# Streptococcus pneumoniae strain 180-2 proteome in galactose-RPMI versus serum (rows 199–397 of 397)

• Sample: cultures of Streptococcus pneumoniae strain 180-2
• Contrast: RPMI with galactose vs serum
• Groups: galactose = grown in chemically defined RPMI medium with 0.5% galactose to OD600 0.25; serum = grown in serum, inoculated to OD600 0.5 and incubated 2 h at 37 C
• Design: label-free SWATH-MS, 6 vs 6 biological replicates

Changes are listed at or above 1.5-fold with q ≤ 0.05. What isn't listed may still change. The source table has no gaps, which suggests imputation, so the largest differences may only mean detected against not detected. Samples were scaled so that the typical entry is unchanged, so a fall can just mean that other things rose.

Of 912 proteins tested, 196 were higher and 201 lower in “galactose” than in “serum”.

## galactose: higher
pyruvate kinase (WP_001042809.1): 2.3-fold; class 1b ribonucleoside-diphosphate reductase subunit alpha (WP_000523249.1): 2.3-fold; Serine hydroxymethyltransferase (glyA): 2.2-fold; tagatose-bisphosphate aldolase (WP_001229114.1): 2.2-fold; phosphopantothenate--cysteine ligase (WP_000699489.1): 2.2-fold; dihydroorotase (WP_000924466.1): 2.2-fold; LemA family protein (WP_000219827.1): 2.2-fold; cysteine desulfurase (WP_000887721.1): 2.2-fold; bifunctional pyr operon transcriptional regulator/uracil phosphoribosyltransferase PyrR (WP_000850024.1): 2.2-fold; Uridylate kinase (pyrH): 2.2-fold; (d)CMP kinase (WP_000849383.1): 2.2-fold; 50S ribosomal protein L3 (WP_000160197.1): 2.2-fold; histidine phosphatase family protein (WP_000780791.1): 2.1-fold; 3-phosphoshikimate 1-carboxyvinyltransferase (WP_001810470.1): 2.1-fold; HlyC/CorC family transporter (WP_000390039.1): 2.1-fold; arginine--tRNA ligase (WP_001092701.1): 2.1-fold; aquaporin family protein (WP_000348123.1): 2.1-fold; single-stranded DNA-binding protein (WP_000609607.1): 2.1-fold; glutamine-hydrolyzing GMP synthase (WP_000065723.1): 2.1-fold; DNA polymerase III subunit beta (WP_000581155.1): 2.1-fold; GTP-sensing pleiotropic transcriptional regulator CodY (WP_000940733.1): 2-fold; transporter substrate-binding domain-containing protein (WP_001227289.1): 2-fold; DUF1846 domain-containing protein (WP_000743630.1): 2-fold; Pneumolysin (ply): 2-fold; 4-hydroxy-tetrahydrodipicolinate synthase (WP_000121619.1): 2-fold; pyridoxal 5'-phosphate synthase lyase subunit PdxS (WP_000138517.1): 2-fold; transcriptional regulator (WP_001249309.1): 2-fold; aspartate--ammonia ligase (WP_000747993.1): 2-fold; alcohol dehydrogenase (WP_000649468.1): 2-fold; NAD(P)/FAD-dependent oxidoreductase (WP_000080993.1): 2-fold.
elongation factor P (WP_000568640.1): 1.9-fold; CsbD family protein (WP_000051195.1): 1.9-fold; ABC transporter permease (WP_001245361.1): 1.9-fold; endopeptidase (WP_000199274.1): 1.9-fold; hypothetical protein (WP_001035318.1): 1.9-fold; ribosome silencing factor (WP_001003001.1): 1.9-fold; phosphoenolpyruvate--protein phosphotransferase (WP_000138135.1): 1.9-fold; ATP-binding cassette domain-containing protein (WP_000958770.1): 1.9-fold; glycosyltransferase (WP_000287927.1): 1.9-fold; ribonuclease J (WP_000331961.1): 1.9-fold; aminoglycoside phosphotransferase (WP_000363002.1): 1.9-fold; phosphopantothenoylcysteine decarboxylase (WP_001284130.1): 1.9-fold; tRNA pseudouridine(55) synthase TruB (WP_001013255.1): 1.9-fold; PTS mannose/fructose/sorbose transporter family subunit IID (WP_000136861.1): 1.8-fold; aspartate kinase (WP_000869674.1): 1.8-fold; hypothetical protein (WP_001196049.1): 1.8-fold; M42 family peptidase (WP_001077251.1): 1.8-fold; pyridoxal 5'-phosphate synthase glutaminase subunit PdxT (WP_000689948.1): 1.8-fold; homoserine dehydrogenase (WP_000216376.1): 1.8-fold; multidrug efflux ABC transporter subunit PatA (WP_000908154.1): 1.7-fold; 1-acyl-sn-glycerol-3-phosphate acyltransferase (WP_000500191.1): 1.7-fold; hypoxanthine phosphoribosyltransferase (WP_000892185.1): 1.7-fold; SPFH domain-containing protein (WP_000963953.1): 1.7-fold; D-alanine--D-alanine ligase (WP_000814650.1): 1.7-fold; 3-deoxy-7-phosphoheptulonate synthase (WP_000232209.1): 1.7-fold; TatD family deoxyribonuclease (WP_000575607.1): 1.7-fold; UDP-N-acetylglucosamine 1-carboxyvinyltransferase (WP_000358034.1): 1.7-fold; YlbF/YmcA family competence regulator (WP_000065963.1): 1.7-fold; N-acetyldiaminopimelate deacetylase (WP_000885107.1): 1.7-fold; 2-C-methyl-D-erythritol 4-phosphate cytidylyltransferase (WP_000638502.1): 1.7-fold.
DNA polymerase III subunit epsilon (WP_000122591.1): 1.7-fold; ribose-phosphate diphosphokinase (WP_001283813.1): 1.7-fold; 50S ribosomal protein L10 (WP_001287278.1): 1.7-fold; ABC transporter ATP-binding protein (WP_001186003.1): 1.7-fold; transketolase (WP_000067855.1): 1.7-fold; UDP-N-acetylmuramate--L-alanine ligase (WP_000048090.1): 1.7-fold; bacteriocin-associated integral membrane family protein (WP_000732398.1): 1.7-fold; rhodanese-related sulfurtransferase (WP_001030031.1): 1.6-fold; phosphoglycerate mutase (WP_000240129.1): 1.6-fold; ribonuclease Y (WP_000404940.1): 1.6-fold; 30S ribosomal protein S5 (WP_000874201.1): 1.6-fold; septation ring formation regulator EzrA (WP_000064831.1): 1.6-fold; ABC transporter ATP-binding protein (WP_000569211.1): 1.6-fold; 50S ribosomal protein L19 (WP_001068669.1): 1.6-fold; chorismate synthase (WP_001269864.1): 1.6-fold; class 1b ribonucleoside-diphosphate reductase subunit beta (WP_000451369.1): 1.6-fold; ABC transporter ATP-binding protein (WP_000571415.1): 1.6-fold; Beta-ketoacyl-[acyl-carrier-protein] synthase III (fabH): 1.6-fold; aminopeptidase N (WP_001149115.1): 1.6-fold; lysine--tRNA ligase (WP_000102460.1): 1.6-fold; fructose-bisphosphate aldolase (WP_001019003.1): 1.6-fold; Choline-phosphate cytidylyltransferase (licC): 1.6-fold; transporter substrate-binding domain-containing protein (WP_000837356.1): 1.6-fold; hypothetical protein (WP_000083614.1): 1.6-fold; competence/damage-inducible protein A (WP_000642709.1): 1.6-fold; IMP dehydrogenase (WP_000073423.1): 1.6-fold; hypothetical protein (WP_000934017.1): 1.6-fold; cell division protein FtsA (WP_000090410.1): 1.6-fold; GTP cyclohydrolase I FolE (WP_000380915.1): 1.5-fold; amino acid ABC transporter ATP-binding protein (WP_000891767.1): 1.5-fold.
MetQ/NlpA family ABC transporter substrate-binding protein (WP_000694508.1): 1.5-fold; 30S ribosomal protein S6 (WP_001151785.1): 1.5-fold; response regulator transcription factor (WP_000722076.1): 1.5-fold; elongation factor G (WP_000090344.1): 1.5-fold; Hsp33 family molecular chaperone HslO (WP_000357847.1): 1.5-fold; tyrosine--tRNA ligase (WP_000546886.1): 1.5-fold; diaminopimelate decarboxylase (WP_000856521.1): 1.5-fold.

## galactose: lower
PTS mannose/fructose/sorbose transporter family subunit IID (WP_000185282.1): 2.4-fold; ROK family protein (WP_000164302.1): 2.4-fold; alpha-xylosidase (WP_000688759.1): 2.4-fold; response regulator transcription factor (WP_000520642.1): 2.4-fold; tRNA uridine 5-carboxymethylaminomethyl modification enzyme MnmG (mnmG): 2.3-fold; bifunctional 3,4-dihydroxy-2-butanone-4-phosphate synthase/GTP cyclohydrolase II (WP_000456639.1): 2.3-fold; DUF1827 family protein (WP_000767195.1): 2.3-fold; hypothetical protein (WP_000875205.1): 2.3-fold; Fe-S cluster assembly protein SufB (WP_000797065.1): 2.3-fold; glycyl radical protein (WP_000248305.1): 2.3-fold; acetate kinase (WP_000167765.1): 2.3-fold; tRNA uridine-5-carboxymethylaminomethyl(34) synthesis GTPase MnmE (WP_000632719.1): 2.3-fold; methylenetetrahydrofolate--tRNA-(uracil(54)-C(5))-methyltransferase (FADH(2)-oxidizing) TrmFO (WP_000083731.1): 2.3-fold; single-stranded-DNA-specific exonuclease RecJ (WP_000382324.1): 2.3-fold; ABC transporter permease/substrate-binding protein (WP_000182975.1): 2.2-fold; phage portal protein (WP_000510803.1): 2.2-fold; ABC transporter permease (WP_001068293.1): 2.2-fold; thioredoxin (WP_000434650.1): 2.2-fold; cell division protein SepF (WP_000053393.1): 2.2-fold; ornithine carbamoyltransferase (WP_000185363.1): 2.2-fold; heat-inducible transcriptional repressor HrcA (WP_000255769.1): 2.2-fold; iron-siderophore ABC transporter substrate-binding protein (WP_000790743.1): 2.2-fold; aldo/keto reductase family oxidoreductase (WP_001269459.1): 2.2-fold; 50S ribosomal protein L20 (WP_000124836.1): 2.2-fold; NCS2 family permease (WP_000359282.1): 2.2-fold; glucose-6-phosphate isomerase (WP_000018259.1): 2.2-fold; ABC transporter ATP-binding protein (WP_000575210.1): 2.2-fold.
DUF4982 domain-containing protein (WP_000515233.1): 2.2-fold; beta-galactosidase (WP_000196580.1): 2.2-fold; 30S ribosomal protein S14 (WP_001085703.1): 2.2-fold; ABC transporter substrate-binding protein (WP_000754546.1): 2.2-fold; GntR family transcriptional regulator (WP_000238266.1): 2.1-fold; Gfo/Idh/MocA family oxidoreductase (WP_000241719.1): 2.1-fold; 30S ribosomal protein S3 (WP_000529936.1): 2.1-fold; alpha-ketoacid dehydrogenase subunit beta (WP_000448724.1): 2.1-fold; DeoR/GlpR transcriptional regulator (WP_012386630.1): 2.1-fold; galactose mutarotase (WP_000649422.1): 2.1-fold; dihydroorotate dehydrogenase (WP_000210690.1): 2-fold; TlpA family protein disulfide reductase (WP_000757369.1): 2-fold; TrkA family potassium uptake protein (WP_001283896.1): 2-fold; 6-phospho-beta-galactosidase (WP_000169249.1): 2-fold; ATP-dependent Clp protease ATP-binding subunit (WP_000882516.1): 2-fold; bifunctional (p)ppGpp synthetase/guanosine-3',5'-bis(diphosphate) 3'-pyrophosphohydrolase (WP_001123803.1): 2-fold; YbbR-like domain-containing protein (WP_000742290.1): 1.9-fold; PTS fructose transporter subunit IIC (WP_000701464.1): 1.9-fold; RNA-binding virulence regulatory protein CvfB (WP_001095450.1): 1.9-fold; DNA helicase PcrA (WP_000992861.1): 1.9-fold; endolytic transglycosylase MltG (WP_001291642.1): 1.9-fold; D-alanine--D-alanine ligase (WP_000974692.1): 1.8-fold; glycine--tRNA ligase subunit alpha (WP_000038744.1): 1.8-fold; aminodeoxychorismate synthase component I (WP_001809238.1): 1.8-fold; seryl-tRNA synthetase (WP_001809189.1): 1.8-fold; transketolase (WP_000603788.1): 1.8-fold; IreB family regulatory phosphoprotein (WP_000507059.1): 1.8-fold.
1-phosphofructokinase (WP_000640789.1): 1.8-fold; primosomal protein DnaI (WP_000446526.1): 1.8-fold; 30S ribosomal protein S4 (WP_000092756.1): 1.8-fold; histone-lysine N-methyltransferase (WP_000239146.1): 1.8-fold; N-acetylneuraminate lyase (WP_001281507.1): 1.8-fold; DAK2 domain-containing protein (WP_000036661.1): 1.8-fold; ABC transporter ATP-binding protein (WP_000895292.1): 1.8-fold; aminopeptidase P family protein (WP_000040911.1): 1.8-fold; N-acetylglucosamine-6-phosphate deacetylase (WP_001134457.1): 1.8-fold; DNA repair protein RadA (WP_074017595.1): 1.8-fold; DEAD/DEAH box helicase (WP_000850562.1): 1.7-fold; 50S ribosomal protein L11 (WP_001085809.1): 1.7-fold; foldase PrsA (WP_000727935.1): 1.7-fold; carbamoyl-phosphate synthase large subunit (WP_001126438.1): 1.7-fold; sn-glycerol-3-phosphate ABC transporter ATP-binding protein UgpC (WP_000229961.1): 1.7-fold; class I SAM-dependent RNA methyltransferase (WP_000711393.1): 1.7-fold; Orotate phosphoribosyltransferase (pyrE): 1.7-fold; deoxycytidylate deaminase (WP_000136976.1): 1.7-fold; mannose-6-phosphate isomerase, class I (WP_001294282.1): 1.7-fold; elongation factor 4 (WP_001047216.1): 1.7-fold; DNA polymerase III subunit gamma/tau (WP_000283785.1): 1.7-fold; exodeoxyribonuclease VII large subunit (WP_000417492.1): 1.7-fold; serine/threonine protein phosphatase (WP_000133335.1): 1.7-fold; type I 3-dehydroquinate dehydratase (WP_000767754.1): 1.7-fold; N-acetylmuramoyl-L-alanine amidase family protein (WP_000405240.1): 1.7-fold; NAD(P)H-dependent glycerol-3-phosphate dehydrogenase (WP_000415109.1): 1.7-fold; ABC transporter ATP-binding protein (WP_000173358.1): 1.7-fold.
transcription termination/antitermination protein NusG (WP_000376736.1): 1.6-fold; Aspartyl/glutamyl-tRNA(Asn/Gln) amidotransferase subunit C (gatC): 1.6-fold; methionine adenosyltransferase (WP_000003929.1): 1.6-fold; Pyruvate oxidase (spxB): 1.6-fold; FAD-containing oxidoreductase (WP_000958941.1): 1.6-fold; nicotinate-nucleotide adenylyltransferase (WP_000151310.1): 1.6-fold; tRNA-specific 2-thiouridylase MnmA (mnmA): 1.6-fold; ATP-dependent Clp protease ATP-binding subunit (WP_001109679.1): 1.6-fold; recombinase RecA (WP_001085463.1): 1.6-fold; pyridoxal phosphate-dependent aminotransferase (WP_000666469.1): 1.6-fold; ribosome recycling factor (WP_000024409.1): 1.6-fold; redox-regulated ATPase YchF (WP_001218707.1): 1.6-fold; DEAD/DEAH box helicase (WP_000671115.1): 1.6-fold; amino acid ABC transporter ATP-binding protein (WP_000140944.1): 1.6-fold; Large ribosomal subunit protein uL6 (rplF): 1.6-fold; ATP synthase F0 subunit B (WP_000558554.1): 1.5-fold; ATP-dependent metallopeptidase FtsH/Yme1/Tma family protein (WP_000744554.1): 1.5-fold; superoxide dismutase (WP_000974746.1): 1.5-fold; DUF1797 family protein (WP_000443573.1): 1.5-fold; ABC transporter ATP-binding protein (WP_000584876.1): 1.5-fold; UTP--glucose-1-phosphate uridylyltransferase (cap3C): 1.5-fold.